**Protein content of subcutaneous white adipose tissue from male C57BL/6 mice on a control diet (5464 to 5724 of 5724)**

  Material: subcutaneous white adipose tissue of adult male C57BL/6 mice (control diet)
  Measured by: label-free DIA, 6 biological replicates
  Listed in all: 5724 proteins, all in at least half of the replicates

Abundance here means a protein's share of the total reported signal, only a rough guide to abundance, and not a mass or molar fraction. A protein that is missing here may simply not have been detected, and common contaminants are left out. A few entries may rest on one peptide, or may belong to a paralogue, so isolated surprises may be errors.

  Aftph – Aftiphilin	3.3 ppm, detected in 3 of 6
  Magi3 – Membrane-associated guanylate kinase, WW and PDZ domain-containing protein 3	3.3 ppm
  Nadsyn1 – Glutamine-dependent NAD(+) synthetase	3.2 ppm
  Rfc2 – Replication factor C subunit 2	3.2 ppm, detected in 5 of 6
  Arid1b – AT-rich interactive domain-containing protein 1B	3.2 ppm, detected in 4 of 6
  Ptprd – Receptor-type tyrosine-protein phosphatase delta	3.2 ppm, detected in 5 of 6
  Irf2bp1 – Interferon regulatory factor 2-binding protein 1	3.2 ppm, detected in 4 of 6
  Mtpap – Poly(A) RNA polymerase, mitochondrial	3.2 ppm, detected in 4 of 6
  Tanc1 – Protein TANC1	3.2 ppm
  Arhgap12 – Rho GTPase-activating protein 12	3.2 ppm
  Ube2d1 – Ubiquitin-conjugating enzyme E2 D1	3.2 ppm, detected in 3 of 6
  Igf1 – Insulin-like growth factor 1	3.2 ppm, detected in 5 of 6
  Vamp4 – Vesicle-associated membrane protein 4	3.2 ppm, detected in 5 of 6
  Gng7 – Guanine nucleotide-binding protein G(I)/G(S)/G(O) subunit gamma-7	3.2 ppm, detected in 4 of 6
  Trmu – Mitochondrial tRNA-specific 2-thiouridylase 1	3.2 ppm
  Zc3h11a – Zinc finger CCCH domain-containing protein 11A	3.2 ppm, detected in 3 of 6
  Zbtb1 – Zinc finger and BTB domain-containing protein 1	3.2 ppm, detected in 3 of 6
  Rab24 – Ras-related protein Rab-24	3.1 ppm, detected in 4 of 6
  Osbpl5 – Oxysterol-binding protein-related protein 5	3.1 ppm, detected in 3 of 6
  Fip1l1 – Pre-mRNA 3'-end-processing factor FIP1	3.1 ppm, detected in 5 of 6
  Golga4 – Golgin subfamily A member 4	3.1 ppm, detected in 5 of 6
  Snrk – SNF-related serine/threonine-protein kinase	3.1 ppm
  Akap9 – A-kinase anchor protein 9	3.1 ppm, detected in 5 of 6
  Znf598 – E3 ubiquitin-protein ligase ZNF598	3.1 ppm
  Snx21 – Sorting nexin-21	3.1 ppm, detected in 3 of 6
  Pcm1 – Pericentriolar material 1 protein	3.1 ppm
  Q91WD4 – UPF0415 protein C7orf25 homolog	3.1 ppm, detected in 4 of 6
  Matk – Megakaryocyte-associated tyrosine-protein kinase	3.1 ppm, detected in 5 of 6
  Usp48 – Ubiquitin carboxyl-terminal hydrolase 48	3 ppm, detected in 5 of 6
  Zswim8 – Zinc finger SWIM domain-containing protein 8	3 ppm, detected in 3 of 6
  Sun1 – SUN domain-containing protein 1	3 ppm, detected in 3 of 6
  Sp1 – Transcription factor Sp1	3 ppm, detected in 3 of 6
  Taf8 – Transcription initiation factor TFIID subunit 8	3 ppm, detected in 5 of 6
  Pnpla6 – Patatin-like phospholipase domain-containing protein 6	3 ppm, detected in 3 of 6
  Dipk2a – Divergent protein kinase domain 2A	3 ppm, detected in 5 of 6
  Casp12 – Caspase-12	3 ppm, detected in 4 of 6
  Plce1 – 1-phosphatidylinositol 4,5-bisphosphate phosphodiesterase epsilon-1	2.9 ppm, detected in 3 of 6
  Dnaja4 – DnaJ homolog subfamily A member 4	2.9 ppm, detected in 4 of 6
  Daam1 – Disheveled-associated activator of morphogenesis 1	2.9 ppm, detected in 5 of 6
  Rps6kb2 – Ribosomal protein S6 kinase beta-2	2.9 ppm, detected in 5 of 6
  Fyn – Tyrosine-protein kinase Fyn	2.9 ppm, detected in 4 of 6
  Grb10 – Growth factor receptor-bound protein 10	2.9 ppm
  Adprm – Manganese-dependent ADP-ribose/CDP-alcohol diphosphatase	2.9 ppm, detected in 4 of 6
  Ifrd1 – Interferon-related developmental regulator 1	2.9 ppm
  Las1l – Ribosomal biogenesis protein LAS1L	2.9 ppm, detected in 3 of 6
  Rai14 – Ankycorbin	2.9 ppm, detected in 3 of 6
  Ints11 – Integrator complex subunit 11	2.9 ppm, detected in 3 of 6
  Cherp – Calcium homeostasis endoplasmic reticulum protein	2.9 ppm, detected in 4 of 6
  Ehbp1 – EH domain-binding protein 1	2.9 ppm
  Ccdc69 – Coiled-coil domain-containing protein 69	2.8 ppm, detected in 5 of 6
  Helz2 – 3'-5' exoribonuclease HELZ2	2.8 ppm
  Btk – Tyrosine-protein kinase BTK	2.8 ppm, detected in 4 of 6
  Plxna2 – Plexin-A2	2.8 ppm, detected in 5 of 6
  Fnbp1l – Formin-binding protein 1-like	2.8 ppm, detected in 4 of 6
  Trdn – Triadin	2.8 ppm, detected in 3 of 6
  Brap – BRCA1-associated protein	2.8 ppm
  Pfkfb2 – 6-phosphofructo-2-kinase/fructose-2,6-bisphosphatase 2	2.7 ppm, detected in 4 of 6
  Sart1 – U4/U6.U5 tri-snRNP-associated protein 1	2.7 ppm
  Mmtag2 – Multiple myeloma tumor-associated protein 2 homolog	2.7 ppm, detected in 5 of 6
  Exosc3 – Exosome complex component RRP40	2.7 ppm, detected in 5 of 6
  Emilin1 – EMILIN-1	2.7 ppm
  Lacc1 – Purine nucleoside phosphorylase LACC1	2.7 ppm
  Rasgrf2 – Ras-specific guanine nucleotide-releasing factor 2	2.7 ppm
  Cgnl1 – Cingulin-like protein 1	2.7 ppm, detected in 5 of 6
  Rbm15 – RNA-binding protein 15	2.7 ppm, detected in 4 of 6
  Dmpk – Myotonin-protein kinase	2.6 ppm, detected in 3 of 6
  Trpv4 – Transient receptor potential cation channel subfamily V member 4	2.6 ppm
  Trim72 – Tripartite motif-containing protein 72	2.6 ppm, detected in 4 of 6
  Thbs2 – Thrombospondin-2	2.6 ppm
  Bod1l – Biorientation of chromosomes in cell division protein 1-like 1	2.6 ppm, detected in 5 of 6
  Eloa – Elongin-A	2.6 ppm, detected in 5 of 6
  Zbtb20 – Zinc finger and BTB domain-containing protein 20	2.6 ppm, detected in 5 of 6
  Dcaf5 – DDB1- and CUL4-associated factor 5	2.6 ppm
  Tfcp2 – Alpha-globin transcription factor CP2	2.6 ppm, detected in 5 of 6
  Exosc2 – Exosome complex component RRP4	2.6 ppm, detected in 3 of 6
  Dpep2 – Dipeptidase 2	2.6 ppm, detected in 5 of 6
  Dennd5a – DENN domain-containing protein 5A	2.6 ppm, detected in 5 of 6
  Rnf5 – E3 ubiquitin-protein ligase RNF5	2.6 ppm, detected in 3 of 6
  Zfyve27 – Protrudin	2.6 ppm, detected in 3 of 6
  Mst1r – Macrophage-stimulating protein receptor	2.6 ppm, detected in 3 of 6
  Ncbp2 – Nuclear cap-binding protein subunit 2	2.5 ppm, detected in 3 of 6
  F9 – Coagulation factor IX	2.5 ppm, detected in 4 of 6
  Fam76b – Protein FAM76B	2.5 ppm, detected in 4 of 6
  Sin3a – Paired amphipathic helix protein Sin3a	2.5 ppm, detected in 3 of 6
  Cnot10 – CCR4-NOT transcription complex subunit 10	2.5 ppm
  Ttc28 – Tetratricopeptide repeat protein 28	2.5 ppm, detected in 5 of 6
  Zfand3 – AN1-type zinc finger protein 3	2.5 ppm
  Slc25a23 – Mitochondrial adenyl nucleotide antiporter SLC25A23	2.5 ppm, detected in 3 of 6
  Rassf4 – Ras association domain-containing protein 4	2.5 ppm, detected in 4 of 6
  Zc3hc1 – Zinc finger C3HC-type protein 1	2.4 ppm, detected in 3 of 6
  Myo19 – Unconventional myosin-XIX	2.4 ppm, detected in 4 of 6
  Olfml3 – Olfactomedin-like protein 3	2.4 ppm
  Safb2 – Scaffold attachment factor B2	2.4 ppm, detected in 5 of 6
  Lztr1 – Leucine-zipper-like transcriptional regulator 1	2.4 ppm, detected in 4 of 6
  Mfap1a/Mfap1b – Microfibrillar-associated protein 1A	2.4 ppm, detected in 3 of 6
  Brms1 – Breast cancer metastasis-suppressor 1 homolog	2.4 ppm, detected in 3 of 6
  Gtf3c4 – General transcription factor 3C polypeptide 4	2.4 ppm, detected in 4 of 6
  Ndor1 – NADPH-dependent diflavin oxidoreductase 1	2.3 ppm
  Mef2d – Myocyte-specific enhancer factor 2D	2.3 ppm, detected in 3 of 6
  Fuca2 – Plasma alpha-L-fucosidase	2.3 ppm, detected in 4 of 6
  Erg – Transcriptional regulator ERG	2.3 ppm, detected in 5 of 6
  Def6 – Differentially expressed in FDCP 6	2.3 ppm, detected in 3 of 6
  Ncbp3 – Nuclear cap-binding protein subunit 3	2.3 ppm, detected in 4 of 6
  Robo1/Robo2 – Roundabout homolog 1	2.3 ppm, detected in 5 of 6
  Ncoa5 – Nuclear receptor coactivator 5	2.3 ppm, detected in 4 of 6
  Rnf141 – RING finger protein 141	2.3 ppm, detected in 3 of 6
  Sfn – 14-3-3 protein sigma	2.3 ppm, detected in 5 of 6
  Wdr45b – WD repeat domain phosphoinositide-interacting protein 3	2.3 ppm, detected in 4 of 6
  Ppil2 – RING-type E3 ubiquitin-protein ligase PPIL2	2.3 ppm, detected in 5 of 6
  Cnst – Consortin	2.3 ppm, detected in 4 of 6
  Dnajc16 – DnaJ homolog subfamily C member 16	2.2 ppm, detected in 4 of 6
  Exosc10 – Exosome complex component 10	2.2 ppm, detected in 3 of 6
  Pdcd11 – Protein RRP5 homolog	2.2 ppm, detected in 3 of 6
  Ttc33 – Tetratricopeptide repeat protein 33	2.2 ppm, detected in 4 of 6
  Mtmr1 – Phosphatidylinositol-3-phosphate phosphatase MTMR1	2.2 ppm, detected in 3 of 6
  Mat1a – S-adenosylmethionine synthase isoform type-1	2.2 ppm, detected in 3 of 6
  Xylb – Xylulose kinase	2.2 ppm, detected in 3 of 6
  Pah – Phenylalanine-4-hydroxylase	2.2 ppm, detected in 3 of 6
  Chac2 – Putative glutathione-specific gamma-glutamylcyclotransferase 2	2.2 ppm, detected in 3 of 6
  Wapl – Wings apart-like protein homolog	2.2 ppm, detected in 5 of 6
  Syne3 – Nesprin-3	2.2 ppm, detected in 4 of 6
  Pan2 – PAN2-PAN3 deadenylation complex catalytic subunit Pan2	2.2 ppm, detected in 3 of 6
  Grtp1 – Growth hormone-regulated TBC protein 1	2.2 ppm, detected in 3 of 6
  Elp6 – Elongator complex protein 6	2.2 ppm, detected in 3 of 6
  Nup210 – Nuclear pore membrane glycoprotein 210	2.2 ppm, detected in 4 of 6
  Plpp6 – Polyisoprenoid diphosphate/phosphate phosphohydrolase PLPP6	2.2 ppm, detected in 3 of 6
  Rfc3 – Replication factor C subunit 3	2.2 ppm, detected in 5 of 6
  Tpbg – Trophoblast glycoprotein	2.2 ppm, detected in 4 of 6
  Traf6 – TNF receptor-associated factor 6	2.2 ppm, detected in 3 of 6
  Sytl4 – Synaptotagmin-like protein 4	2.1 ppm, detected in 4 of 6
  Mgat4b – Alpha-1,3-mannosyl-glycoprotein 4-beta-N-acetylglucosaminyltransferase B	2.1 ppm
  Adamtsl4 – ADAMTS-like protein 4	2.1 ppm, detected in 3 of 6
  Adgrg2 – Adhesion G-protein coupled receptor G2	2.1 ppm, detected in 3 of 6
  Poglut2 – Protein O-glucosyltransferase 2	2.1 ppm
  Crisp1 – Cysteine-rich secretory protein 1	2.1 ppm, detected in 5 of 6
  Tma7 – Translation machinery-associated protein 7	2.1 ppm, detected in 4 of 6
  N4bp1 – NEDD4-binding protein 1	2.1 ppm, detected in 3 of 6
  Mtmr10 – Myotubularin-related protein 10	2.1 ppm, detected in 4 of 6
  Rnf40 – E3 ubiquitin-protein ligase BRE1B	2 ppm
  Bud31 – Protein BUD31 homolog	2 ppm, detected in 4 of 6
  Mrps31 – Small ribosomal subunit protein mS31	2 ppm, detected in 3 of 6
  Uxs1 – UDP-glucuronic acid decarboxylase 1	2 ppm, detected in 3 of 6
  Yod1 – Ubiquitin thioesterase OTU1	2 ppm, detected in 3 of 6
  Rell1 – RELT-like protein 1	2 ppm
  Uqcc1 – Ubiquinol-cytochrome c reductase complex assembly factor 1	2 ppm, detected in 4 of 6
  Nop9 – Nucleolar protein 9	2 ppm, detected in 5 of 6
  Fem1b – Protein fem-1 homolog B	2 ppm, detected in 5 of 6
  Cfap20 – Cilia- and flagella-associated protein 20	2 ppm, detected in 5 of 6
  Atg10 – Ubiquitin-like-conjugating enzyme ATG10	1.9 ppm, detected in 3 of 6
  Glcci1 – Glucocorticoid-induced transcript 1 protein	1.9 ppm
  Mcpt3 – Mast cell protease 3	1.9 ppm, detected in 5 of 6
  Tmem59 – Transmembrane protein 59	1.9 ppm, detected in 4 of 6
  Rhbdf1 – Inactive rhomboid protein 1	1.9 ppm, detected in 4 of 6
  Stradb – STE20-related kinase adapter protein beta	1.9 ppm, detected in 4 of 6
  Brix1 – Ribosome biogenesis protein BRX1 homolog	1.9 ppm
  Golga1 – Golgin subfamily A member 1	1.9 ppm
  Phax – Phosphorylated adapter RNA export protein	1.8 ppm, detected in 3 of 6
  Tmem176b – Transmembrane protein 176B	1.8 ppm
  Arhgef18 – Rho guanine nucleotide exchange factor 18	1.8 ppm, detected in 3 of 6
  Tbl3 – Transducin beta-like protein 3	1.8 ppm, detected in 3 of 6
  Ces3a – Carboxylesterase 3A	1.8 ppm, detected in 4 of 6
  Arhgef25 – Rho guanine nucleotide exchange factor 25	1.8 ppm, detected in 5 of 6
  Evi2a – Protein EVI2A	1.8 ppm, detected in 4 of 6
  Slco2a1 – Solute carrier organic anion transporter family member 2A1	1.7 ppm, detected in 3 of 6
  Specc1 – Cytospin-B	1.7 ppm, detected in 3 of 6
  Rbm26 – RNA-binding protein 26	1.7 ppm, detected in 5 of 6
  Nr2c2ap – Nuclear receptor 2C2-associated protein	1.7 ppm, detected in 3 of 6
  Robo4 – Roundabout homolog 4	1.7 ppm, detected in 3 of 6
  Gemin6 – Gem-associated protein 6	1.7 ppm, detected in 3 of 6
  Sorl1 – Sortilin-related receptor	1.7 ppm, detected in 5 of 6
  C2cd2 – C2 domain-containing protein 2	1.7 ppm, detected in 3 of 6
  Pawr – PRKC apoptosis WT1 regulator protein	1.7 ppm, detected in 5 of 6
  Rngtt – mRNA-capping enzyme	1.7 ppm, detected in 3 of 6
  Rrm2b – Ribonucleoside-diphosphate reductase subunit M2 B	1.7 ppm, detected in 4 of 6
  Mix23 – Protein MIX23	1.7 ppm, detected in 3 of 6
  Plekha1 – Pleckstrin homology domain-containing family A member 1	1.6 ppm, detected in 3 of 6
  Pigq – Phosphatidylinositol N-acetylglucosaminyltransferase subunit Q	1.6 ppm, detected in 4 of 6
  Polr3f – DNA-directed RNA polymerase III subunit RPC6	1.6 ppm, detected in 4 of 6
  Fbn2 – Fibrillin-2	1.6 ppm
  Dpf2 – Zinc finger protein ubi-d4	1.6 ppm, detected in 3 of 6
  Vmp1 – Vacuole membrane protein 1	1.6 ppm, detected in 4 of 6
  Ugt2a3 – UDP-glucuronosyltransferase 2A3	1.6 ppm, detected in 3 of 6
  Prpf39 – Pre-mRNA-processing factor 39	1.5 ppm, detected in 3 of 6
  Pum1 – Pumilio homolog 1	1.5 ppm, detected in 4 of 6
  Glt8d1 – Glycosyltransferase 8 domain-containing protein 1	1.5 ppm, detected in 3 of 6
  Ackr3 – Atypical chemokine receptor 3	1.5 ppm, detected in 5 of 6
  Tia1 – Cytotoxic granule associated RNA binding protein TIA1	1.5 ppm, detected in 5 of 6
  Tulp3 – Tubby-related protein 3	1.5 ppm, detected in 3 of 6
  Mt2 – Metallothionein-2	1.5 ppm, detected in 4 of 6
  Grm1 – Metabotropic glutamate receptor 1	1.5 ppm
  Tie1 – Tyrosine-protein kinase receptor Tie-1	1.5 ppm, detected in 4 of 6
  Serpina7 – Thyroxine-binding globulin	1.5 ppm, detected in 5 of 6
  Nav1 – Neuron navigator 1	1.5 ppm, detected in 4 of 6
  Srpk1 – SRSF protein kinase 1	1.4 ppm, detected in 5 of 6
  Gprin3 – G protein-regulated inducer of neurite outgrowth 3	1.4 ppm, detected in 3 of 6
  Rhod – Rho-related GTP-binding protein RhoD	1.4 ppm, detected in 5 of 6
  Mta1 – Metastasis-associated protein MTA1	1.4 ppm, detected in 4 of 6
  Nat10 – RNA cytidine acetyltransferase	1.4 ppm, detected in 4 of 6
  Nbea – Neurobeachin	1.4 ppm, detected in 5 of 6
  Sh3bp5l – SH3 domain-binding protein 5-like	1.4 ppm, detected in 4 of 6
  Gpr180 – Integral membrane protein GPR180	1.4 ppm, detected in 3 of 6
  Pja2 – E3 ubiquitin-protein ligase Praja-2	1.4 ppm, detected in 5 of 6
  Znf512 – Zinc finger protein 512	1.4 ppm, detected in 4 of 6
  Atrx – Transcriptional regulator ATRX	1.4 ppm, detected in 4 of 6
  Dop1a – Protein DOP1A	1.3 ppm
  Ccdc88a – Girdin	1.3 ppm, detected in 5 of 6
  Tab1 – TGF-beta-activated kinase 1 and MAP3K7-binding protein 1	1.3 ppm, detected in 3 of 6
  Ttc27 – Tetratricopeptide repeat protein 27	1.3 ppm, detected in 3 of 6
  Loxl2 – Lysyl oxidase homolog 2	1.3 ppm, detected in 3 of 6
  Alpl – Alkaline phosphatase, tissue-nonspecific isozyme	1.3 ppm, detected in 4 of 6
  Dmwd – Dystrophia myotonica WD repeat-containing protein	1.2 ppm, detected in 3 of 6
  Mtss2 – Protein MTSS 2	1.2 ppm, detected in 4 of 6
  Elovl1 – Very long chain fatty acid elongase 1	1.2 ppm, detected in 3 of 6
  Tex2 – Testis-expressed protein 2	1.2 ppm, detected in 4 of 6
  Rfc5 – Replication factor C subunit 5	1.2 ppm, detected in 3 of 6
  Fbxo9 – F-box only protein 9	1.2 ppm, detected in 3 of 6
  Map3k1 – Mitogen-activated protein kinase kinase kinase 1	1.2 ppm, detected in 5 of 6
  Dnmt3a – DNA (cytosine-5)-methyltransferase 3A	1.2 ppm, detected in 4 of 6
  Tmem201 – Transmembrane protein 201	1.2 ppm, detected in 3 of 6
  Cib1 – Calcium and integrin-binding protein 1	1.1 ppm, detected in 3 of 6
  Pnlip – Pancreatic triacylglycerol lipase	1.1 ppm, detected in 3 of 6
  Lyar – Cell growth-regulating nucleolar protein	1.1 ppm, detected in 3 of 6
  Gpm6a – Neuronal membrane glycoprotein M6-a	1.1 ppm, detected in 4 of 6
  F5 – Coagulation factor V	1.1 ppm, detected in 3 of 6
  Tlcd2 – TLC domain-containing protein 2	1.1 ppm, detected in 3 of 6
  Rchy1 – RING finger and CHY zinc finger domain-containing protein 1	1.1 ppm, detected in 3 of 6
  Akap8l – A-kinase anchor protein 8-like	1.1 ppm, detected in 5 of 6
  Spon2 – Spondin-2	1 ppm, detected in 4 of 6
  Fas – Tumor necrosis factor receptor superfamily member 6	0.99 ppm, detected in 3 of 6
  Dcp1a – mRNA-decapping enzyme 1A	0.98 ppm, detected in 4 of 6
  Ccdc8 – Coiled-coil domain-containing protein 8 homolog	0.97 ppm, detected in 3 of 6
  Tmem119 – Transmembrane protein 119	0.97 ppm, detected in 3 of 6
  Mylk2 – Myosin light chain kinase 2, skeletal/cardiac muscle	0.97 ppm, detected in 3 of 6
  Rbpj – Recombining binding protein suppressor of hairless	0.97 ppm, detected in 4 of 6
  Rbm34 – RNA-binding protein 34	0.96 ppm, detected in 3 of 6
  Eif4enif1 – Eukaryotic translation initiation factor 4E transporter	0.95 ppm, detected in 4 of 6
  Ogfod1 – Prolyl 3-hydroxylase OGFOD1	0.94 ppm, detected in 4 of 6
  Fmnl3 – Formin-like protein 3	0.94 ppm, detected in 5 of 6
  Cx3cl1 – Fractalkine	0.93 ppm, detected in 4 of 6
  Cend1 – Cell cycle exit and neuronal differentiation protein 1	0.92 ppm
  Slco2b1 – Solute carrier organic anion transporter family member 2B1	0.92 ppm, detected in 4 of 6
  Lilrb4a – Leukocyte immunoglobulin-like receptor subfamily B member 4A	0.91 ppm, detected in 3 of 6
  Arhgap23 – Rho GTPase-activating protein 23	0.9 ppm, detected in 3 of 6
  Hmcn2 – Hemicentin-2	0.89 ppm, detected in 3 of 6
  Noc2l – Nucleolar complex protein 2 homolog	0.83 ppm, detected in 4 of 6
  Slc39a1 – Zinc transporter ZIP1	0.81 ppm, detected in 3 of 6
  Sipa1l1 – Signal-induced proliferation-associated 1-like protein 1	0.79 ppm, detected in 4 of 6
  Ebna1bp2 – Probable rRNA-processing protein EBP2	0.77 ppm, detected in 3 of 6
  Fli1 – Friend leukemia integration 1 transcription factor	0.76 ppm, detected in 3 of 6
  Smtnl2 – Smoothelin-like protein 2	0.76 ppm, detected in 3 of 6
  Gas2l1 – GAS2-like protein 1	0.71 ppm, detected in 3 of 6
  Rbm28 – RNA-binding protein 28	0.69 ppm, detected in 3 of 6
  Lzts2 – Leucine zipper putative tumor suppressor 2	0.62 ppm, detected in 5 of 6
  Trem2 – Triggering receptor expressed on myeloid cells 2	0.61 ppm, detected in 3 of 6
  Prag1 – Inactive tyrosine-protein kinase PRAG1	0.56 ppm, detected in 3 of 6
  Cyp2b10 – Cytochrome P450 2B10	0.51 ppm, detected in 3 of 6
  Arhgap6 – Rho GTPase-activating protein 6	0.49 ppm, detected in 3 of 6
  Cyfip2 – Cytoplasmic FMR1-interacting protein 2	0.42 ppm, detected in 3 of 6
  She – SH2 domain-containing adapter protein E	0.42 ppm, detected in 4 of 6
  Tmem164 – Transmembrane protein 164	0.36 ppm, detected in 3 of 6
  Jph1 – Junctophilin-1	0.34 ppm, detected in 3 of 6